**KRR1 small subunit processome component homolog (KRR1) in Bos taurus [Q3B7L9]**

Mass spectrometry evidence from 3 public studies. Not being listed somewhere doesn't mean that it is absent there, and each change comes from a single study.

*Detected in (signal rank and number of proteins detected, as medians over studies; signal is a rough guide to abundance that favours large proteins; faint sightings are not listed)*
• submandibular gland; no. 780 of 3100 (1 study)
• myoblasts; no. 1600 of 4800 (1 study)
• testis; no. 2400 of 4400 (1 study)

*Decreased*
• conventional differentiation medium vs undifferentiated myoblasts in myoblast medium — primary bovine myoblast lines derived from skeletal muscle and expanded in culture — 1.4-fold (n=2)